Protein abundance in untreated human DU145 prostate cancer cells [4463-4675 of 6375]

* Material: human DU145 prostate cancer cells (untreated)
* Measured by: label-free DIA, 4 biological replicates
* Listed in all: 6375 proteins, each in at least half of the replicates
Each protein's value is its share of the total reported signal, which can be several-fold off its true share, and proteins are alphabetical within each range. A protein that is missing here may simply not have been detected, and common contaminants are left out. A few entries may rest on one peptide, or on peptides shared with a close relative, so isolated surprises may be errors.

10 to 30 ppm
ATP-binding cassette sub-family C member 3 (ABCC3) [O15438]; Monoacylglycerol lipase ABHD6 (ABHD6) [Q9BV23]; Activator of basal transcription 1 (ABT1) [Q9ULW3]; Actin filament-associated protein 1 (AFAP1) [Q8N556]; A-kinase anchor protein 9 (AKAP9) [Q99996]; Probable RNA/DNA demethylase ALKBH6 (ALKBH6) [Q3KRA9]; Alpha-ketoglutarate-dependent dioxygenase alkB homolog 7, mitochondrial (ALKBH7) [Q9BT30]; Anaphase-promoting complex subunit 5 (ANAPC5) [Q9UJX4]; AP-3 complex subunit sigma-2 (AP3S2) [P59780]; DNA dC->dU-editing enzyme APOBEC-3B (APOBEC3B) [Q9UH17]; Rho GTPase-activating protein 18 (ARHGAP18) [Q8N392]; AT-rich interactive domain-containing protein 1B (ARID1B) [Q8NFD5]; AT-rich interactive domain-containing protein 2 (ARID2) [Q68CP9]; Damage-control phosphatase ARMT1 (ARMT1) [Q9H993]; Cyclic AMP-dependent transcription factor ATF-7 (ATF7) [P17544]; Autophagy-related protein 9A (ATG9A) [Q7Z3C6]; Cell death regulator Aven (AVEN) [Q9NQS1]; BAG family molecular chaperone regulator 4 (BAG4) [O95429]; Bromodomain-containing protein 7 (BRD7) [Q9NPI1]; Bromodomain-containing protein 8 (BRD8) [Q9H0E9]; UPF0235 protein C15orf40 (C15orf40) [Q8WUR7]; UPF0690 protein C1orf52 (C1orf52) [Q8N6N3].
Uncharacterized protein C6orf47 (C6orf47) [O95873]; UPF0488 protein C8orf33 (C8orf33) [Q9H7E9]; Calmodulin-regulated spectrin-associated protein 2 (CAMSAP2) [Q08AD1]; Caspase-2 (CASP2) [P42575]; Coiled-coil domain-containing protein 50 (CCDC50) [Q8IVM0]; Girdin (CCDC88A) [Q3V6T2]; Coiled-coil domain-containing protein 93 (CCDC93) [Q567U6]; Cyclin-T1 (CCNT1) [O60563]; Codanin-1 (CDAN1) [Q8IWY9]; Cell division control protein 45 homolog (CDC45) [O75419]; Centromere protein H (CENPH) [Q9H3R5]; Centrosome-associated protein CEP250 (CEP250) [Q9BV73]; Cilia- and flagella-associated protein 36 (CFAP36) [Q96G28]; Glutathione-specific gamma-glutamylcyclotransferase 2 (CHAC2) [Q8WUX2]; C-Maf-inducing protein (CMIP) [Q8IY22]; Cap-specific mRNA (nucleoside-2'-O-)-methyltransferase 2 (CMTR2) [Q8IYT2]; Conserved oligomeric Golgi complex subunit 1 (COG1) [Q8WTW3]; Coordinator of PRMT5 and differentiation stimulator (COPRS) [Q9NQ92]; Cytochrome c oxidase subunit 6A1, mitochondrial (COX6A1) [P12074]; Copine-8 (CPNE8) [Q86YQ8]; Cleavage and polyadenylation specificity factor subunit 4 (CPSF4) [O95639]; Casein kinase I isoform gamma-3 (CSNK1G3) [Q9Y6M4].
Cullin-4B (CUL4B) [Q13620]; DDB1- and CUL4-associated factor 5 (DCAF5) [Q96JK2]; Dolichyldiphosphatase 1 (DOLPP1) [Q86YN1]; 2-(3-amino-3-carboxypropyl)histidine synthase subunit 2 (DPH2) [Q9BQC3]; Dipeptidyl peptidase 2 (DPP7) [Q9UHL4]; D-aminoacyl-tRNA deacylase 2 (DTD2) [Q96FN9]; EH domain-binding protein 1 (EHBP1) [Q8NDI1]; Eukaryotic translation initiation factor 4 gamma 3 (EIF4G3) [O43432]; Mitochondrial enolase superfamily member 1 (ENOSF1) [Q7L5Y1]; Endoplasmic reticulum lectin 1 (ERLEC1) [Q96DZ1]; Exocyst complex component 1 (EXOC1) [Q9NV70]; Soluble lamin-associated protein of 75 kDa (FAM169A) [Q9Y6X4]; Protein FAM3A (FAM3A) [P98173]; Fanconi anemia group I protein (FANCI) [Q9NVI1]; Fibulin-1 (FBLN1) [P23142]; F-box/LRR-repeat protein 18 (FBXL18) [Q96ME1]; F-box only protein 2 (FBXO2) [Q9UK22]; Choline/ethanolamine transporter FLVCR1 (FLVCR1) [Q9Y5Y0]; FLYWCH family member 2 (FLYWCH2) [Q96CP2]; Fos-related antigen 2 (FOSL2) [P15408]; FERM domain-containing protein 8 (FRMD8) [Q9BZ67]; GA-binding protein alpha chain (GABPA) [Q06546].
Large ribosomal subunit protein mL64 (GADD45GIP1) [Q8TAE8]; GRIP and coiled-coil domain-containing protein 1 (GCC1) [Q96CN9]; Glutaryl-CoA dehydrogenase, mitochondrial (GCDH) [Q92947]; Intron Large complex component GCFC2 (GCFC2) [P16383]; Guided entry of tail-anchored proteins factor 1 (GET1) [O00258]; Gamma-glutamyl hydrolase (GGH) [Q92820]; DNA replication complex GINS protein PSF1 (GINS1) [Q14691]; Beta-galactosidase (GLB1) [P16278]; Golgin subfamily A member 1 (GOLGA1) [Q92805]; GPALPP motifs-containing protein 1 (GPALPP1) [Q8IXQ4]; GDH/6PGL endoplasmic bifunctional protein (H6PD) [O95479]; Very-long-chain (3R)-3-hydroxyacyl-CoA dehydratase 2 (HACD2) [Q6Y1H2]; Histidine--tRNA ligase, mitochondrial (HARS2) [P49590]; HAUS augmin-like complex subunit 6 (HAUS6) [Q7Z4H7]; Protein Hikeshi (HIKESHI) [Q53FT3]; Interferon-related developmental regulator 1 (IFRD1) [O00458]; INO80 complex subunit E (INO80E) [Q8NBZ0]; Iron-responsive element-binding protein 2 (IREB2) [P48200]; Integral membrane protein 2B (ITM2B) [Q9Y287]; Inositol 1,4,5-trisphosphate-gated calcium channel ITPR2 (ITPR2) [Q14571]; Junctional cadherin 5-associated protein (JCAD) [Q9P266]; BTB/POZ domain-containing protein KCTD1 (KCTD1) [Q719H9].
BTB/POZ domain-containing protein KCTD12 (KCTD12) [Q96CX2]; Kinesin-like protein KIF13B (KIF13B) [Q9NQT8]; Kinesin-like protein KIF3B (KIF3B) [O15066]; Keratinocyte differentiation-associated protein (KRTDAP) [P60985]; Kynurenine--oxoglutarate transaminase 1 (KYAT1) [Q16773]; Galectin-8 (LGALS8) [O00214]; LIX1-like protein (LIX1L) [Q8IVB5]; LIM and cysteine-rich domains protein 1 (LMCD1) [Q9NZU5]; Lon protease homolog 2, peroxisomal (LONP2) [Q86WA8]; Phosphatidate phosphatase LPIN1 (LPIN1) [Q14693]; Leucine-rich repeat-containing protein 1 (LRRC1) [Q9BTT6]; Lumican (LUM) [P51884]; m-AAA protease-interacting protein 1, mitochondrial (MAIP1) [Q8WWC4]; Mitogen-activated protein kinase kinase kinase 2 (MAP3K2) [Q9Y2U5]; Mitogen-activated protein kinase kinase kinase kinase 4 (MAP4K4) [O95819]; MAP/microtubule affinity-regulating kinase 3 (MARK3) [P27448]; Nucleotidyltransferase MB21D2 (MB21D2) [Q8IYB1]; Mediator of RNA polymerase II transcription subunit 1 (MED1) [Q15648]; Mediator of RNA polymerase II transcription subunit 10 (MED10) [Q9BTT4]; Mediator of RNA polymerase II transcription subunit 12 (MED12) [Q93074]; Mediator of RNA polymerase II transcription subunit 18 (MED18) [Q9BUE0]; Mitofusin-1 (MFN1) [Q8IWA4].
Mitofusin-2 (MFN2) [O95140]; [F-actin]-monooxygenase MICAL1 (MICAL1) [Q8TDZ2]; Mitochondrial ribosome and complex I assembly factor AltMIEF1 (MIEF1) [L0R8F8]; Small ribosomal subunit protein uS14m (MRPS14) [O60783]; ATP synthase F(0) complex subunit 8 (MT-ATP8) [P03928]; Cytochrome c oxidase subunit 3 (MT-CO3) [P00414]; Mitochondrial fission process protein 1 (MTFP1) [Q9UDX5]; Protein arginine methyltransferase NDUFAF7, mitochondrial (NDUFAF7) [Q7L592]; NF-kappa-B inhibitor-interacting Ras-like protein 2 (NKIRAS2) [Q9NYR9]; NOP protein chaperone 1 (NOPCHAP1) [Q8N5I9]; Probable aminopeptidase NPEPL1 (NPEPL1) [Q8NDH3]; Nuclear receptor-binding factor 2 (NRBF2) [Q96F24]; Protein N-terminal asparagine amidohydrolase (NTAN1) [Q96AB6]; NEDD8 ultimate buster 1 (NUB1) [Q9Y5A7]; U8 snoRNA-decapping enzyme (NUDT16) [Q96DE0]; 5-oxoprolinase (OPLAH) [O14841]; Esterase OVCA2 (OVCA2) [Q8WZ82]; Paralemmin-1 (PALM) [O75781]; 4'-phosphopantetheine phosphatase (PANK4) [Q9NVE7]; Pre-B-cell leukemia transcription factor-interacting protein 1 (PBXIP1) [Q96AQ6]; PCI domain-containing protein 2 (PCID2) [Q5JVF3]; [Pyruvate dehydrogenase (acetyl-transferring)] kinase isozyme 1, mitochondrial (PDK1) [Q15118].
PHD finger protein 14 (PHF14) [O94880]; PH-interacting protein (PHIP) [Q8WWQ0]; Phosphatidylinositol 4-kinase alpha (PI4KA) [P42356]; GPI ethanolamine phosphate transferase 2, catalytic subunit (PIGG) [Q5H8A4]; Phosphatidylinositol 3-kinase regulatory subunit beta (PIK3R2) [O00459]; Phosphoinositide 3-kinase regulatory subunit 4 (PIK3R4) [Q99570]; Pleckstrin homology domain-containing family F member 1 (PLEKHF1) [Q96S99]; Plexin-A1 (PLXNA1) [Q9UIW2]; Bifunctional polynucleotide phosphatase/kinase (PNKP) [Q96T60]; DNA-directed RNA polymerase III subunit RPC4 (POLR3D) [P05423]; Protein phosphatase 1 regulatory subunit 21 (PPP1R21) [Q6ZMI0]; 5'-AMP-activated protein kinase subunit beta-1 (PRKAB1) [Q9Y478]; Inactive tyrosine-protein kinase 7 (PTK7) [Q13308]; R3H and coiled-coil domain-containing protein 1 (R3HCC1) [Q9Y3T6]; Ras-related protein Rab-22A (RAB22A) [Q9UL26]; Ran guanine nucleotide release factor (RANGRF) [Q9HD47]; Rap guanine nucleotide exchange factor 6 (RAPGEF6) [Q8TEU7]; RCC1-like G exchanging factor-like protein (RCC1L) [Q96I51]; Proto-oncogene c-Rel (REL) [Q04864]; Riboflavin kinase (RFK) [Q969G6]; E3 ubiquitin-protein transferase RMND5A (RMND5A) [Q9H871]; E3 ubiquitin-protein ligase RNF169 (RNF169) [Q8NCN4].
Ribosomal protein S6 kinase beta-1 (RPS6KB1) [P23443]; RING finger and SPRY domain-containing protein 1 (RSPRY1) [Q96DX4]; Serine/Arginine-related protein 53 (RSRC1) [Q96IZ7]; Run domain Beclin-1-interacting and cysteine-rich domain-containing protein (RUBCN) [Q92622]; SAC3 domain-containing protein 1 (SAC3D1) [A6NKF1]; Histone deacetylase complex subunit SAP130 (SAP130) [Q9H0E3]; Vesicle transport protein SFT2C (SFT2D3) [Q587I9]; NAD-dependent protein deacetylase sirtuin-1 (SIRT1) [Q96EB6]; Sodium-coupled neutral amino acid symporter 2 (SLC38A2) [Q96QD8]; Probable RNA polymerase II nuclear localization protein SLC7A6OS (SLC7A6OS) [Q96CW6]; Schlafen family member 11 (SLFN11) [Q7Z7L1]; Sarcolemmal membrane-associated protein (SLMAP) [Q14BN4]; SWI/SNF-related matrix-associated actin-dependent regulator of chromatin subfamily A member 2 (SMARCA2) [P51531]; Nonsense-mediated mRNA decay factor SMG7 (SMG7) [Q92540]; snRNA-activating protein complex subunit 4 (SNAPC4) [Q5SXM2]; Spastin (SPAST) [Q9UBP0]; Spectrin beta chain, non-erythrocytic 2 (SPTBN2) [O15020]; Proto-oncogene tyrosine-protein kinase Src (SRC) [P12931]; Signal transducer and activator of transcription 5B (STAT5B) [P51692]; Double-stranded RNA-binding protein Staufen homolog 2 (STAU2) [Q9NUL3]; Serine/threonine-protein kinase 25 (STK25) [O00506]; TAF6-like RNA polymerase II p300/CBP-associated factor-associated factor 65 kDa subunit 6L (TAF6L) [Q9Y6J9].
Tubulin-specific chaperone cofactor E-like protein (TBCEL) [Q5QJ74]; Tyrosyl-DNA phosphodiesterase 1 (TDP1) [Q9NUW8]; Tudor domain-containing protein 3 (TDRD3) [Q9H7E2]; Telomeric repeat-binding factor 2-interacting protein 1 (TERF2IP) [Q9NYB0]; Trans-Golgi network integral membrane protein 2 (TGOLN2) [O43493]; Threonine synthase-like 1 (THNSL1) [Q8IYQ7]; Translation machinery-associated protein 16 (TMA16) [Q96EY4]; Transmembrane protein 161A (TMEM161A) [Q9NX61]; Putative divalent cation/proton antiporter TMEM165 (TMEM165) [Q9HC07]; Transmembrane protein 41B (TMEM41B) [Q5BJD5]; Transmembrane protein 65 (TMEM65) [Q6PI78]; Thiol S-methyltransferase TMT1B (TMT1B) [Q6UX53]; Mitochondrial import receptor subunit TOM20 homolog (TOMM20) [Q15388]; Trafficking protein particle complex subunit 2-like protein (TRAPPC2L) [Q9UL33]; Trafficking protein particle complex subunit 6B (TRAPPC6B) [Q86SZ2]; Tripartite motif-containing protein 26 (TRIM26) [Q12899]; Triple functional domain protein (TRIO) [O75962]; Short transient receptor potential channel 4-associated protein (TRPC4AP) [Q8TEL6]; Tetraspanin-13 (TSPAN13/TSPAN31) [O95857]; Dolichyl-diphosphooligosaccharide--protein glycosyltransferase subunit TUSC3 (TUSC3) [Q13454]; Terminal uridylyltransferase 7 (TUT7) [Q5VYS8]; Thioredoxin, mitochondrial (TXN2) [Q99757].
Uridine-cytidine kinase 1 (UCK1) [Q9HA47]; E3 ubiquitin-protein ligase UHRF2 (UHRF2) [Q96PU4]; RING finger protein unkempt homolog (UNK) [Q9C0B0]; Regulator of nonsense transcripts 2 (UPF2) [Q9HAU5]; Ubiquitin carboxyl-terminal hydrolase 13 (USP13) [Q92995]; Ubiquitin carboxyl-terminal hydrolase 22 (USP22) [Q9UPT9]; Spermatogenesis-defective protein 39 homolog (VIPAS39) [Q9H9C1]; Intermembrane lipid transfer protein VPS13A (VPS13A) [Q96RL7]; Vacuolar protein sorting-associated protein 37A (VPS37A) [Q8NEZ2]; WD repeat and FYVE domain-containing protein 1 (WDFY1) [Q8IWB7]; E3 ubiquitin-protein ligase XIAP (XIAP) [P98170]; YEATS domain-containing protein 4 (YEATS4) [O95619]; Zinc finger CCCH-type antiviral protein 1-like (ZC3HAV1L) [Q96H79]; MYND-type zinc finger-containing chromatin reader ZMYND8 (ZMYND8) [Q9ULU4]; Zinc finger protein 638 (ZNF638) [Q14966].